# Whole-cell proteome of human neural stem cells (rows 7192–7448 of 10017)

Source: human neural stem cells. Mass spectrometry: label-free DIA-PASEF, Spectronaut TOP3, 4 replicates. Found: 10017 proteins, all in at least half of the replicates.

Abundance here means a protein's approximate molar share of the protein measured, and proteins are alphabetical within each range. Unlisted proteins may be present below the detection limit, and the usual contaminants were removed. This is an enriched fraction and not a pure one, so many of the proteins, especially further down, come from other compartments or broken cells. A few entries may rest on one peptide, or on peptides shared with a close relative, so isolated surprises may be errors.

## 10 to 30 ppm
AASDH (Beta-alanine-activating enzyme); ACOT1 (Acyl-coenzyme A thioesterase 1): usual location: cytoplasm and cytosol; ADCK5 (Uncharacterized aarF domain-containing protein kinase 5): usual location: membrane; AGPAT3 (1-acyl-sn-glycerol-3-phosphate acyltransferase gamma): usual location: endoplasmic reticulum and nucleus; ALKBH6 (Probable RNA/DNA demethylase ALKBH6): usual location: cytoplasm and nucleus; ALMS1 (Centrosome-associated protein ALMS1): usual location: cytoplasm and cytoskeleton; ANAPC11 (Anaphase-promoting complex subunit 11): usual location: cytoplasm and nucleus; ANKS6 (Ankyrin repeat and SAM domain-containing protein 6): usual location: cell projection and cilium; APLF (Aprataxin and PNK-like factor): usual location: nucleus and chromosome; ARHGEF10L (Rho guanine nucleotide exchange factor 10-like protein): usual location: cytoplasm; ASXL1 (Polycomb group protein ASXL1): usual location: nucleus; ASXL2 (Putative Polycomb group protein ASXL2): usual location: nucleus; ATCAY (Caytaxin): usual location: cell projection and axon; B4GALNT4 (N-acetyl-beta-glucosaminyl-glycoprotein 4-beta-N-acetylgalactosaminyltransferase 1): usual location: Golgi; B4GALT5 (Beta-1,4-galactosyltransferase 5): usual location: Golgi; BCAR3 (Breast cancer anti-estrogen resistance protein 3): usual location: cytoplasm and cell junction; BCL2L11 (Bcl-2-like protein 11): usual location: endomembrane system and mitochondrion; BCL9 (B-cell CLL/lymphoma 9 protein): usual location: nucleus; BMPR1A (Bone morphogenetic protein receptor type-1A): usual location: cell membrane and cell surface; BRCA2 (Breast cancer type 2 susceptibility protein): usual location: nucleus and cytoplasm; BTBD2 (BTB/POZ domain-containing protein 2): usual location: cytoplasm; BTG1 (Protein BTG1); C1QTNF6 (Complement C1q tumor necrosis factor-related protein 6): usual location: secreted; C3orf38 (Uncharacterized protein C3orf38); CADPS2 (Calcium-dependent secretion activator 2): usual location: cytoplasmic vesicle membrane and synapse.
CAMK1D (Calcium/calmodulin-dependent protein kinase type 1D): usual location: cytoplasm and nucleus; CAV1 (Caveolin-1): usual location: Golgi and cell membrane; CCDC14 (Coiled-coil domain-containing protein 14): usual location: cytoplasm and cytoskeleton; CCDC177 (Coiled-coil domain-containing protein 177); CCDC34 (Coiled-coil domain-containing protein 34): usual location: cell projection and cilium; CCDC77 (Coiled-coil domain-containing protein 77); CCNC (Cyclin-C): usual location: nucleus; CDC42SE1 (CDC42 small effector protein 1): usual location: cytoplasm and cytoskeleton; CDK2AP1 (Cyclin-dependent kinase 2-associated protein 1): usual location: nucleus and chromosome; CENPX (Centromere protein X): usual location: nucleus and chromosome; CHDH (Choline dehydrogenase, mitochondrial): usual location: mitochondrion; CIR1 (Corepressor interacting with RBPJ 1): usual location: nucleus and cytoplasm; CLASRP (CLK4-associating serine/arginine rich protein): usual location: nucleus; CLCN5 (H(+)/Cl(-) exchange transporter 5): usual location: Golgi and endosome membrane; CLSTN3 (Calsyntenin-3): usual location: postsynaptic cell membrane and endoplasmic reticulum; COMTD1 (Catechol O-methyltransferase domain-containing protein 1): usual location: membrane; COPRS (Coordinator of PRMT5 and differentiation stimulator): usual location: nucleus; COX11 (Cytochrome c oxidase assembly protein COX11, mitochondrial): usual location: mitochondrion; CRISPLD1 (Cysteine-rich secretory protein LCCL domain-containing 1): usual location: secreted; CRYBG3 (Very large A-kinase anchor protein); CTDSP1 (Carboxy-terminal domain RNA polymerase II polypeptide A small phosphatase 1): usual location: nucleus; CXXC5 (CXXC-type zinc finger protein 5): usual location: nucleus and cytoplasm; CYB561 (Transmembrane ascorbate-dependent reductase CYB561): usual location: cytoplasmic vesicle and secretory vesicle; CYTH2 (Cytohesin-2): usual location: cell membrane and cytoplasm; CYTH3 (Cytohesin-3): usual location: cytoplasm and cytosol.
DAB1 (Disabled homolog 1): usual location: cytoplasm; DACT3 (Dapper homolog 3); DBF4 (Protein DBF4 homolog A): usual location: nucleus; DCAF16 (DDB1- and CUL4-associated factor 16): usual location: nucleus; DDX11 (ATP-dependent DNA helicase DDX11): usual location: nucleus and nucleolus; DMAC2L (ATP synthase subunit s, mitochondrial): usual location: mitochondrion; DTX4 (E3 ubiquitin-protein ligase DTX4): usual location: cytoplasm; EEIG2 (EEIG family member 2); EFR3A (Protein EFR3 homolog A): usual location: cell membrane and cytoplasm; EIF4E3 (Eukaryotic translation initiation factor 4E type 3); EMC9 (ER membrane protein complex subunit 9): usual location: endoplasmic reticulum; EML2 (Echinoderm microtubule-associated protein-like 2): usual location: cytoplasm and cytoskeleton; EMX2 (Homeobox protein EMX2): usual location: nucleus and cell projection; ERGIC2 (Endoplasmic reticulum-Golgi intermediate compartment protein 2): usual location: endoplasmic reticulum and Golgi; ESCO2 (N-acetyltransferase ESCO2): usual location: nucleus and chromosome; ETFDH (Electron transfer flavoprotein-ubiquinone oxidoreductase, mitochondrial): usual location: mitochondrion; EXT1 (Exostosin-1): usual location: Golgi and endoplasmic reticulum; FAM161A (Protein FAM161A): usual location: cytoplasm and cytoskeleton; FAM171A1 (Protein FAM171A1): usual location: cell membrane; FANCL (E3 ubiquitin-protein ligase FANCL): usual location: cytoplasm and nucleus; FBH1 (F-box DNA helicase 1): usual location: nucleus and chromosome; FBXO38 (F-box only protein 38): usual location: cytoplasm and cytosol; FITM2 (Acyl-coenzyme A diphosphatase FITM2): usual location: endoplasmic reticulum; FIZ1 (Flt3-interacting zinc finger protein 1): usual location: cytoplasm and nucleus; FOXJ2 (Forkhead box protein J2): usual location: nucleus.
FSBP (Fibrinogen silencer-binding protein): usual location: nucleus; GALK2 (N-acetylgalactosamine kinase); GALNT11 (Polypeptide N-acetylgalactosaminyltransferase 11): usual location: Golgi; GANC (Neutral alpha-glucosidase C); GAREM2 (GRB2-associated and regulator of MAPK protein 2); GFOD2 (Glucose-fructose oxidoreductase domain-containing protein 2): usual location: secreted and extracellular space; GK (Glycerol kinase): usual location: mitochondrion and nucleus; GRAMD1B (Protein Aster-B): usual location: endoplasmic reticulum and cell membrane; GRIP1 (Glutamate receptor-interacting protein 1): usual location: cytoplasmic vesicle and perikaryon; GRM3 (Metabotropic glutamate receptor 3): usual location: cell membrane; GSE1 (Genetic suppressor element 1); HDAC4 (Histone deacetylase 4): usual location: nucleus and cytoplasm; HELZ (Probable helicase with zinc finger domain): usual location: nucleus; HELZ2 (3'-5' exoribonuclease HELZ2): usual location: cytoplasm; HERC1 (Probable E3 ubiquitin-protein ligase HERC1): usual location: membrane and cytoplasm; HLA-H (Putative HLA class I histocompatibility antigen, alpha chain H): usual location: cell membrane; HPDL (4-hydroxyphenylpyruvate dioxygenase-like protein): usual location: mitochondrion; HPS5 (BLOC-2 complex member HPS5): usual location: cytoplasm and cytosol; IFNGR1 (Interferon gamma receptor 1): usual location: cell membrane; IFT52 (Intraflagellar transport protein 52 homolog): usual location: cell projection and cilium; IFT70A (Intraflagellar transport protein 70A): usual location: cell projection and cilium; IMMP2L (Mitochondrial inner membrane protease subunit 2): usual location: mitochondrion; INAFM2 (Putative transmembrane protein INAFM2): usual location: membrane; INPP5J (Phosphatidylinositol 4,5-bisphosphate 5-phosphatase A): usual location: cytoplasm; INTU (Protein inturned): usual location: cytoplasm and cell surface.
IRS2 (Insulin receptor substrate 2): usual location: cytoplasm and cytosol; ITGB8 (Integrin beta-8): usual location: cell membrane; KATNAL1 (Katanin p60 ATPase-containing subunit A-like 1): usual location: cytoplasm and cytoskeleton; KCTD6 (BTB/POZ domain-containing protein KCTD6): usual location: cytoplasm and myofibril; KHNYN (Protein KHNYN); KIF27 (Kinesin-like protein KIF27): usual location: cytoplasm and cytoskeleton; KIRREL2 (Kin of IRRE-like protein 2): usual location: cell membrane; KLHL12 (Kelch-like protein 12): usual location: cytoplasmic vesicle and copii-coated vesicle; LARP6 (La-related protein 6): usual location: cytoplasm and nucleus; LIMD1 (LIM domain-containing protein 1): usual location: cytoplasm and nucleus; LPAR2 (Lysophosphatidic acid receptor 2): usual location: cell surface and cell membrane; LPIN2 (Phosphatidate phosphatase LPIN2): usual location: nucleus and cytoplasm; LRRC3 (Leucine-rich repeat-containing protein 3): usual location: membrane; LRRC49 (Leucine-rich repeat-containing protein 49): usual location: cytoplasm and cytoskeleton; MACO1 (Macoilin): usual location: nucleus and cell projection; MAFG (Transcription factor MafG): usual location: nucleus; MAP3K1 (Mitogen-activated protein kinase kinase kinase 1); MAPK1IP1L (MAPK-interacting and spindle-stabilizing protein-like); MAPT (Microtubule-associated protein tau): usual location: cytoplasm and cytosol; MARCHF6 (E3 ubiquitin-protein ligase MARCHF6): usual location: endoplasmic reticulum; MED26 (Mediator of RNA polymerase II transcription subunit 26): usual location: nucleus; MON1B (Vacuolar fusion protein MON1 homolog B); MSL3 (MSL complex subunit 3): usual location: nucleus; MTHFR (Methylenetetrahydrofolate reductase (NADPH)); MXRA5 (Matrix-remodeling-associated protein 5): usual location: secreted.
NAALADL1 (Aminopeptidase NAALADL1): usual location: apical cell membrane; NABP2 (SOSS complex subunit B1): usual location: nucleus; NDEL1 (Nuclear distribution protein nudE-like 1): usual location: cytoplasm and cytoskeleton; NDOR1 (NADPH-dependent diflavin oxidoreductase 1): usual location: cytoplasm and perinuclear region; NDUFAF5 (Arginine-hydroxylase NDUFAF5, mitochondrial): usual location: mitochondrion; NHERF2 (Na(+)/H(+) exchange regulatory cofactor NHE-RF2): usual location: endomembrane system and nucleus; NRBF2 (Nuclear receptor-binding factor 2): usual location: nucleus and cytoplasm; NRDE2 (Nuclear exosome regulator NRDE2): usual location: nucleus and nucleolus; NSD3 (Histone-lysine N-methyltransferase NSD3): usual location: nucleus and chromosome; NXT2 (NTF2-related export protein 2): usual location: nucleus and cytoplasm; ORC1 (Origin recognition complex subunit 1): usual location: nucleus; OSBPL10 (Oxysterol-binding protein-related protein 10): usual location: cytoplasm and cytoskeleton; PAQR3 (Progestin and adipoQ receptor family member 3): usual location: Golgi; PCDH1 (Protocadherin-1): usual location: cell junction and cell membrane; PCDHB5 (Protocadherin beta-5): usual location: cell membrane; PCDHGB6 (Protocadherin gamma-B6): usual location: cell membrane; PDP2 ([Pyruvate dehydrogenase [acetyl-transferring]]-phosphatase 2, mitochondrial): usual location: mitochondrion; PFKFB4 (6-phosphofructo-2-kinase/fructose-2,6-bisphosphatase 4); PGBD1 (PiggyBac transposable element-derived protein 1); PHAF1 (Phagosome assembly factor 1): usual location: cytoplasm and preautophagosomal structure; PIGM (GPI alpha-1,4-mannosyltransferase I, catalytic subunit): usual location: endoplasmic reticulum; PIGO (GPI ethanolamine phosphate transferase 3, catalytic subunit): usual location: endoplasmic reticulum; PIGX (GPI alpha-1,4-mannosyltransferase I, stabilizing subunit): usual location: endoplasmic reticulum; PLCE1 (1-phosphatidylinositol 4,5-bisphosphate phosphodiesterase epsilon-1): usual location: cytoplasm and cytosol; PLEKHD1 (Pleckstrin homology domain-containing family D member 1).
PLXND1 (Plexin-D1): usual location: cell membrane and cell projection; PMEL (Melanocyte protein PMEL): usual location: endoplasmic reticulum and Golgi; PPM1D (Protein phosphatase 1D): usual location: nucleus and cytoplasm; PTOV1 (Prostate tumor-overexpressed gene 1 protein): usual location: cytoplasm and nucleus; PUS7L (Pseudouridylate synthase PUS7L); RAB33A (Ras-related protein Rab-33A): usual location: cell membrane; RAB39A (Ras-related protein Rab-39A): usual location: cell membrane and cytoplasmic vesicle; RAB43 (Ras-related protein Rab-43): usual location: cytoplasmic vesicle and phagosome; RAD9A (Cell cycle checkpoint control protein RAD9A): usual location: nucleus; RAI1 (Retinoic acid-induced protein 1): usual location: cytoplasm and nucleus; RAPGEF6 (Rap guanine nucleotide exchange factor 6): usual location: cytoplasm and cell membrane; RBL1 (Retinoblastoma-like protein 1): usual location: nucleus; REC8 (Meiotic recombination protein REC8 homolog): usual location: nucleus and chromosome; RELL1 (RELT-like protein 1): usual location: cell membrane; RGL2 (Ral guanine nucleotide dissociation stimulator-like 2); RGP1 (RAB6A-GEF complex partner protein 2): usual location: cytoplasm and cytosol; RNASEH2C (Ribonuclease H2 subunit C): usual location: nucleus; RNF168 (E3 ubiquitin-protein ligase RNF168): usual location: nucleus; RNF169 (E3 ubiquitin-protein ligase RNF169): usual location: chromosome and nucleus; RNF187 (E3 ubiquitin-protein ligase RNF187): usual location: cytoplasm and nucleus; RNF31 (E3 ubiquitin-protein ligase RNF31): usual location: cytoplasm; S100A4 (Protein S100-A4): usual location: secreted and nucleus; S100A8 (Protein S100-A8): usual location: secreted and cytoplasm; SCARF2 (Scavenger receptor class F member 2): usual location: membrane; SCOC (Short coiled-coil protein): usual location: Golgi and cytoplasm.
SDC3 (Syndecan-3): usual location: cell membrane; SDF2 (Stromal cell-derived factor 2): usual location: secreted; SEMA6B (Semaphorin-6B): usual location: cell membrane; SERINC5 (Serine incorporator 5): usual location: cell membrane and cytoplasm; SFXN3 (Sideroflexin-3): usual location: mitochondrion; SGSH (N-sulphoglucosamine sulphohydrolase): usual location: lysosome; SH3BP1 (SH3 domain-binding protein 1): usual location: cell projection and cell junction; SHISA4 (Protein shisa-4): usual location: membrane; SLC23A2 (Solute carrier family 23 member 2): usual location: cell membrane; SLC25A33 (Solute carrier family 25 member 33): usual location: mitochondrion; SLC25A51 (Mitochondrial nicotinamide adenine dinucleotide transporter SLC25A51): usual location: mitochondrion; SLC35A3 (UDP-N-acetylglucosamine transporter): usual location: Golgi; SLC66A2 (Solute carrier family 66 member 2): usual location: membrane; SLC6A9 (Sodium- and chloride-dependent glycine transporter 1): usual location: cell membrane; SMG5 (Nonsense-mediated mRNA decay factor SMG5): usual location: cytoplasm and nucleus; SMIM1 (Small integral membrane protein 1): usual location: cell membrane; SMIM26 (Small integral membrane protein 26): usual location: mitochondrion; SMPDL3B (Acid sphingomyelinase-like phosphodiesterase 3b): usual location: secreted and cell membrane; SOX11 (Transcription factor SOX-11): usual location: nucleus; SPATA20 (Spermatogenesis-associated protein 20): usual location: secreted; SPHK1 (Sphingosine kinase 1): usual location: cytoplasm and nucleus; SPON1 (Spondin-1): usual location: secreted and extracellular space; SPPL3 (Signal peptide peptidase-like 3): usual location: endoplasmic reticulum and Golgi; SPR (Sepiapterin reductase): usual location: cytoplasm; SRD5A3 (Polyprenal reductase): usual location: endoplasmic reticulum.
SSH1 (Protein phosphatase Slingshot homolog 1): usual location: cytoplasm and cytoskeleton; STYX (Serine/threonine/tyrosine-interacting protein): usual location: nucleus and cytoplasm; SYP (Synaptophysin): usual location: cytoplasmic vesicle and secretory vesicle; TATDN3 (Deoxyribonuclease TATDN3): usual location: nucleus; TBC1D22A (TBC1 domain family member 22A); TBC1D31 (TBC1 domain family member 31): usual location: cytoplasm and cytoskeleton; TCEAL1 (Transcription elongation factor A protein-like 1): usual location: nucleus; TFPT (TCF3 fusion partner): usual location: nucleus; TIGD1 (Tigger transposable element-derived protein 1): usual location: nucleus; TIGD2 (Tigger transposable element-derived protein 2): usual location: nucleus; TMEM163 (Transmembrane protein 163): usual location: cytoplasmic vesicle and secretory vesicle; TMEM18 (Transmembrane protein 18): usual location: cytoplasm and nucleus; TMEM184B (Transmembrane protein 184B): usual location: membrane; TMEM243 (Transmembrane protein 243): usual location: membrane; TMEM9B (Transmembrane protein 9B): usual location: lysosome and early endosome membrane; TMUB2 (Transmembrane and ubiquitin-like domain-containing protein 2): usual location: membrane; TNFAIP8 (Tumor necrosis factor alpha-induced protein 8): usual location: cytoplasm; TPRKB (EKC/KEOPS complex subunit TPRKB): usual location: cytoplasm and cytosol; TRMU (Mitochondrial tRNA-specific 2-thiouridylase 1): usual location: mitochondrion; TTC3 (E3 ubiquitin-protein ligase TTC3): usual location: nucleus and cytoplasm; TTC31 (Tetratricopeptide repeat protein 31); TTPAL (Alpha-tocopherol transfer protein-like); TYSND1 (Peroxisomal leader peptide-processing protease): usual location: peroxisome; UBE2W (Ubiquitin-conjugating enzyme E2 W): usual location: nucleus; UBE3D (E3 ubiquitin-protein ligase E3D): usual location: cytoplasm.
UBIAD1 (UbiA prenyltransferase domain-containing protein 1): usual location: endoplasmic reticulum and Golgi; UBXN2B (UBX domain-containing protein 2B): usual location: nucleus and cytoplasm; UNC5D (Netrin receptor UNC5D): usual location: cell membrane; UQCC4 (Ubiquinol-cytochrome c reductase complex assembly factor 4): usual location: mitochondrion; USP33 (Ubiquitin carboxyl-terminal hydrolase 33): usual location: cytoplasm and perinuclear region; UTP23 (rRNA-processing protein UTP23 homolog): usual location: nucleus and nucleolus; VAMP4 (Vesicle-associated membrane protein 4): usual location: Golgi; VANGL1 (Vang-like protein 1): usual location: cell membrane; VPS37A (Vacuolar protein sorting-associated protein 37A): usual location: late endosome membrane and nucleus; WDFY2 (WD repeat and FYVE domain-containing protein 2): usual location: endosome and early endosome; WDSUB1 (WD repeat, SAM and U-box domain-containing protein 1); WWC2 (Protein WWC2): usual location: cytoplasm and cytosol; ZBTB11 (Zinc finger and BTB domain-containing protein 11): usual location: nucleus and nucleolus; ZBTB17 (Zinc finger and BTB domain-containing protein 17): usual location: nucleus; ZDHHC18 (Palmitoyltransferase ZDHHC18): usual location: Golgi; ZDHHC5 (Palmitoyltransferase ZDHHC5): usual location: cell membrane and synapse; ZER1 (Protein zer-1 homolog); ZFAND3 (AN1-type zinc finger protein 3); ZFHX3 (Zinc finger homeobox protein 3): usual location: nucleus and cytoplasm; ZFP36L2 (mRNA decay activator protein ZFP36L2): usual location: nucleus and cytoplasm; ZFP90 (Zinc finger protein 90 homolog): usual location: nucleus; ZFY (Zinc finger Y-chromosomal protein): usual location: nucleus; ZNF114 (Zinc finger protein 114): usual location: nucleus; ZNF254 (Zinc finger protein 254): usual location: nucleus; ZNF419 (Zinc finger protein 419): usual location: nucleus.
ZNF43 (Zinc finger protein 43): usual location: nucleus; ZNF562 (Zinc finger protein 562): usual location: nucleus; ZNF580 (Zinc finger protein 580): usual location: nucleus; ZNF660 (Zinc finger protein 660): usual location: nucleus; ZNF709 (Zinc finger protein 709): usual location: nucleus; ZNF784 (Zinc finger protein 784): usual location: nucleus; ZSWIM6 (Zinc finger SWIM domain-containing protein 6).